## Polyadenylate-binding protein, cytoplasmic and nuclear (PAB1) in Candida albicans

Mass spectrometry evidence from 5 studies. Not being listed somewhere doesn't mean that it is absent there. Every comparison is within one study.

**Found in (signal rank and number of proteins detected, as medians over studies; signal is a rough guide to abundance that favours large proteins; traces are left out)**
- cultured cells | no. 120 of 3600 (3 studies, 51 to 150)
- bone marrow-derived macrophages (Mus musculus with Candida albicans) | no. 380 of 9300 (1 study)

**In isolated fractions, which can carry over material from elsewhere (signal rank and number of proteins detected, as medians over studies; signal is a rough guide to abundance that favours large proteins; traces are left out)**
- cultured cells, mitochondria | no. 180 of 2000 (1 study)